## Mus musculus Got2 Aspartate aminotransferase, mitochondrial (entries 1 to 206 of 619)

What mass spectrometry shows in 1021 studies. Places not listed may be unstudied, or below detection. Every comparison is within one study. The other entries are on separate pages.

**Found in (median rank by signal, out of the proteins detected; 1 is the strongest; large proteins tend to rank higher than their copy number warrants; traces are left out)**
- Purkinje cells [#12 of 2600 (1 study)]
- kidney tubules [#20 of 6100 (2 studies, 15 to 24)]
- Neuro-2a cells [#31 of 5200 (4 studies, 13 to 53)]
- right ventricle [#32 of 4800 (4 studies, 21 to 52)]
- hepatocytes [#28 of 3600 (6 studies, 18 to 250)]
- thalamus [#37 of 5200 (2 studies, 36 to 38)]
- left atrium [#38 of 5300 (2 studies, 22 to 55)]
- cortical cultures (Mus musculus with Human alphaherpesvirus 1) [#34 of 4100 (1 study)]
- left ventricle [#36 of 4600 (7 studies, 23 to 57)]
- heart [#31 of 3300 (39 studies, middle half 25 to 45)]
- heart infarct border zone [#29 of 2900 (1 study)]
- right atrium [#40 of 5500 (2 studies, 26 to 55)]
- midbrain [#39 of 5100 (1 study)]
- cortical cultures [#36 of 4200 (1 study)]
- cultured hippocampal neurons [#37 of 4400 (1 study)]
- prefrontal cortex [#46 of 5600 (4 studies, 33 to 54)]
- heart left ventricle [#32 of 2500 (8 studies, middle half 26 to 37)]
- Y1 cells [#37 of 3400 (1 study)]
- kidney (Mus musculus with Mouse kidney parvovirus) [#29 of 2100 (1 study)]
- N9 microglia [#52 of 6300 (1 study)]
- muscle-tendon junction [#39 of 3400 (1 study)]
- striatum [#47 of 4700 (11 studies, middle half 38 to 56)]
- hypothalamus [#43 of 3900 (9 studies, middle half 36 to 87)]
- ventral tegmental area [#40 of 3200 (1 study)]
- hippocampus [#45 of 4000 (50 studies, middle half 29 to 82)]
- diaphragm [#57 of 6100 (1 study)]
- liver [#49 of 4300 (99 studies, middle half 36 to 74)]
- cortico-hippocampal neurons [#46 of 3800 (1 study)]
- neural retina [#60 of 6200 (2 studies, 33 to 87)]
- forebrain [#54 of 4700 (2 studies, 42 to 65)]
- motor cortex [#36 of 2100 (1 study)]
- cardiomyocytes [#32 of 1600 (4 studies, 6 to 37)]
- hepatoma cells [#74 of 8600 (1 study)]
- mixed forebrain culture [#49 of 3300 (1 study)]
- cortex [#43 of 2500 (5 studies, 6 to 87)]
- primary neurons [#61 of 5000 (2 studies, 59 to 63)]
- caudate putamen [#34 of 1500 (1 study)]
- LM3 cells [#68 of 5800 (1 study)]
- kidney [#62 of 4600 (29 studies, middle half 45 to 95)]
- brain [#62 of 4400 (46 studies, middle half 42 to 89)]
- hippocampal neurons [#80 of 7300 (2 studies, 80 to 81)]
- corpus callosum [#68 of 5100 (2 studies, 33 to 100)]
- rectus femoris muscle [#49 of 2700 (1 study)]
- extensor digitorum longus muscle [#56 of 3400 (2 studies, 46 to 65)]
- cerebral cortex [#64 of 4400 (16 studies, middle half 34 to 88)]
- sperm [#62 of 4200 (3 studies, 26 to 150)]
- nucleus accumbens [#40 of 1700 (4 studies, 22 to 43)]
- medial forebrain bundle [#37 of 1500 (1 study)]
- EpH4 cells [#41 of 1800 (1 study)]
- MutuDC cells [#79 of 6400 (1 study)]
- lung fibroblasts [#86 of 7100 (1 study)]
- cone photoreceptors [#35 of 1100 (1 study)]
- dorsal root ganglion [#93 of 7900 (3 studies, 85 to 110)]
- spinal cord [#60 of 3300 (6 studies, 38 to 80)]
- soleus muscle [#56 of 2700 (9 studies, middle half 39 to 67)]
- medial prefrontal cortex [#54 of 2400 (1 study)]
- kidney medullary cells [#73 of 4200 (1 study)]
- muscle [#67 of 3500 (3 studies, 55 to 120)]
- MIN6 cells [#86 of 5600 (2 studies, 44 to 130)]
- reprogrammed hepatocytes [#71 of 3800 (1 study)]
- ventral mesencephalon [#44 of 1500 (1 study)]
- skeletal muscle [#64 of 3000 (18 studies, middle half 55 to 83)]
- brainstem [#67 of 3300 (1 study)]
- retina [#66 of 3000 (16 studies, middle half 56 to 71)]
- primary hepatocytes [#84 of 4900 (2 studies, 23 to 140)]
- hippocampal graft (Homo sapiens with Mus musculus) [#100 of 7600 (1 study)]
- cerebellum [#70 of 3500 (12 studies, middle half 55 to 100)]
- neuroblastoma tumor [#110 of 8200 (2 studies, 95 to 130)]
- mIMCD-3 cells [#88 of 5100 (2 studies, 75 to 100)]
- hippocampal CA pyramidal cell layer [#76 of 3800 (1 study)]
- E0771 cells [#98 of 6000 (1 study)]
- fetal liver HSPCs [#80 of 3800 (1 study)]
- NSC-34 cells [#100 of 6300 (1 study)]
- ear dermis [#58 of 2000 (1 study)]
- lymph node fibroblastic reticular cells [#71 of 2800 (1 study)]
- tibialis anterior muscle [#60 of 1900 (4 studies, 53 to 84)]
- spleen B cells [#110 of 5900 (2 studies, 97 to 120)]
- triceps brachii muscle [#63 of 2000 (1 study)]
- 3T3-L1 adipocytes [#77 of 3000 (1 study)]
- forebrain excitatory neurons [#98 of 4700 (1 study)]
- pancreatic islets [#110 of 5500 (7 studies, 41 to 240)]
- olfactory bulb [#89 of 3600 (3 studies, 16 to 110)]
- kidney glomerulus [#140 of 8800 (1 study)]
- brain endothelial cells [#83 of 3100 (7 studies, 30 to 210)]
- submandibular gland [#93 of 3900 (1 study)]
- gastric epithelial cells [#100 of 4400 (1 study)]
- marginal zone B cells [#110 of 4900 (1 study)]
- gastrocnemius muscle [#74 of 2300 (8 studies, middle half 67 to 88)]
- splenic marginal zone B cells [#110 of 4900 (1 study)]
- preosteoclasts [#120 of 5600 (1 study)]
- spinal cord neural stem cells [#110 of 5400 (1 study)]
- IMG microglial cells [#140 of 7700 (2 studies, 130 to 150)]
- back skin dermis [#71 of 1900 (1 study)]
- type II pneumocytes [#66 of 1600 (1 study)]
- quadriceps muscle [#92 of 3100 (3 studies, 61 to 110)]
- cancer-associated fibroblasts [#120 of 5500 (1 study)]
- bEnd.3 cells [#120 of 5300 (2 studies, 120 to 130)]
- distal colon [#130 of 6000 (1 study)]
- thymus [#150 of 7800 (3 studies, 70 to 280)]
- activated B cells [#150 of 7800 (2 studies, 100 to 200)]
- lung tumor [#120 of 5000 (2 studies, 83 to 160)]
- colon epithelium (Mus musculus with Citrobacter rodentium) [#140 of 6300 (1 study)]
- cardiac outflow tract [#140 of 6200 (1 study)]
- fibroblasts [#140 of 6400 (2 studies, 110 to 160)]
- circle of Willis [#110 of 4000 (1 study)]
- sublingual gland [#110 of 3900 (1 study)]
- proximal colon [#140 of 5900 (1 study)]
- Th17 cells [#120 of 4600 (2 studies)]
- ovary [#150 of 6900 (2 studies)]
- frontal cortex [#120 of 4200 (3 studies, 59 to 120)]
- lineage-negative bone marrow cells [#120 of 4000 (1 study)]
- BV-2 cells [#140 of 6000 (5 studies, 82 to 300)]
- C2C12 cells [#140 of 6100 (2 studies, 96 to 190)]
- dentate gyrus granule cell layer [#110 of 3700 (1 study)]
- colon epithelial cells [#130 of 4700 (5 studies, 120 to 340)]
- NCU10K cells [#110 of 3600 (1 study)]
- flexor digitorum brevis muscle [#78 of 1700 (1 study)]
- kidney cortex [#80 of 1700 (2 studies, 50 to 110)]
- KP-1 cells [#120 of 3600 (1 study)]
- KPK cells [#120 of 3700 (1 study)]
- primary myoblasts [#140 of 5000 (2 studies, 64 to 220)]
- lymph node T cells [#170 of 7000 (1 study)]
- somites [#180 of 7500 (1 study)]
- cytotoxic T cells [#160 of 6600 (5 studies, 110 to 270)]
- monocytic MDSCs [#88 of 1900 (1 study)]
- cortical neurons [#140 of 4900 (9 studies, middle half 110 to 210)]
- embryonic cerebral cortex [#160 of 6200 (2 studies, 99 to 220)]
- rod photoreceptors [#67 of 1100 (1 study)]
- GT1-7 cells [#130 of 3700 (1 study)]
- T-cell blasts [#130 of 4100 (1 study)]
- embryo [#160 of 5700 (1 study)]
- anterior presomitic mesoderm [#180 of 7500 (1 study)]
- spinal cord stem cell cultures [#150 of 4900 (1 study)]
- B cells [#170 of 6000 (3 studies, 39 to 310)]
- BMA3.1A7 cells [#160 of 5500 (1 study)]
- alveolar type 2 cells [#130 of 3700 (1 study)]
- stomach [#190 of 7700 (3 studies, 160 to 310)]
- spleen T cells [#130 of 3300 (1 study)]
- posterior presomitic mesoderm [#190 of 7400 (1 study)]
- CLU177 cells [#140 of 4100 (1 study)]
- retinal progenitor cells [#150 of 4700 (1 study)]
- pancreatic epithelial cells [#160 of 5400 (1 study)]
- MEF cells [#160 of 5100 (1 study)]
- RAW264.7 cells [#140 of 3800 (6 studies, 78 to 170)]
- RAW264.7 cells (Mus musculus with Streptococcus suis) [#120 of 2800 (1 study)]
- tail tendon [#110 of 2300 (1 study)]
- CD4+ T cells [#180 of 6100 (9 studies, middle half 160 to 290)]
- paw skin [#190 of 6900 (2 studies, 81 to 300)]
- suprachiasmatic nucleus [#89 of 1500 (1 study)]
- cortical thymic epithelial cells [#120 of 2900 (1 study)]
- intestinal epithelial cells [#200 of 7300 (1 study)]
- small cell lung cancer cells [#180 of 5700 (1 study)]
- intestinal organoids [#160 of 4600 (3 studies, 130 to 340)]
- glomeruli [#240 of 9700 (1 study)]
- podocytes [#180 of 5500 (2 studies, 170 to 190)]
- cecum [#160 of 4200 (1 study)]
- Th2 cells [#210 of 7200 (2 studies, 200 to 210)]
- J774A.1 cells [#140 of 3200 (2 studies)]
- Hoxb8-derived macrophages [#180 of 5100 (2 studies, 150 to 200)]
- CD8+ T cells [#200 of 6500 (15 studies, middle half 180 to 260)]
- Hoxb8-FL cells [#130 of 2600 (1 study)]
- mesangial cells [#150 of 3500 (1 study)]
- natural killer cells [#170 of 4600 (2 studies, 120 to 210)]
- bone marrow-derived dendritic cells (Mus musculus with Murine coronavirus) [#130 of 2600 (1 study)]
- Ba/F3 cells [#180 of 4900 (3 studies, 130 to 280)]
- cochlea [#93 of 1300 (1 study)]
- lung adenocarcinoma cells [#190 of 5500 (1 study)]
- induced regulatory T cells [#160 of 3800 (1 study)]
- hematopoietic progenitor cells [#210 of 6600 (1 study)]
- T cells [#190 of 5100 (4 studies, 130 to 340)]
- MPC3 cells [#130 of 2500 (1 study)]
- jejunum [#180 of 4500 (4 studies, 140 to 220)]
- bone marrow inflammatory monocytes [#220 of 6700 (1 study)]
- skin fibroblasts [#200 of 5400 (1 study)]
- colon [#160 of 3400 (11 studies, middle half 150 to 200)]
- CT26 cells [#120 of 2100 (1 study)]
- PMJ2-R cells [#52 of 370 (1 study)]
- blood progenitor cells [#250 of 8300 (1 study)]
- hippocampal slice culture [#120 of 1800 (1 study)]
- B16 cells [#210 of 5600 (1 study)]
- skeletal muscle fibers [#110 of 1500 (3 studies, 25 to 340)]
- cortical astrocytes [#180 of 3900 (2 studies, 160 to 190)]
- head [#220 of 5800 (1 study)]
- dentate gyrus [#180 of 3800 (2 studies, 150 to 200)]
- C2C12 myotubes [#180 of 3700 (4 studies, 120 to 330)]
- cortical neurons (Mus musculus with West Nile virus) [#200 of 4800 (1 study)]
- muscle stem cells [#220 of 5900 (2 studies, 140 to 300)]
- liver endothelial cells [#190 of 4100 (1 study)]
- pancreatic cancer organoids [#210 of 5100 (1 study)]
- immortalized macrophages [#170 of 3400 (2 studies, 100 to 240)]
- immortalized bone marrow-derived macrophages [#190 of 4400 (5 studies, 65 to 350)]
- bone marrow pro/pre-B cells [#190 of 4200 (1 study)]
- activated splenocytes [#210 of 5000 (1 study)]
- macrophages [#220 of 5500 (2 studies, 100 to 330)]
- LLC cells [#220 of 5500 (1 study)]
- pulmonary artery smooth muscle cells [#140 of 2200 (1 study)]
- glomerular endothelial cells [#190 of 4000 (1 study)]
- lung neutrophils [#190 of 4000 (2 studies, 110 to 260)]
- osteoclasts [#180 of 3400 (1 study)]
- cortical projection neurons [#110 of 1400 (1 study)]
- bone marrow monocytes [#190 of 4100 (1 study)]
- AML cells [#230 of 5600 (1 study)]
- gastruloids [#220 of 5000 (1 study)]
- superior mesenteric artery [#150 of 2400 (1 study)]
- activated T cells [#150 of 2300 (1 study)]
- glomerulus [#200 of 4200 (5 studies, 56 to 600)]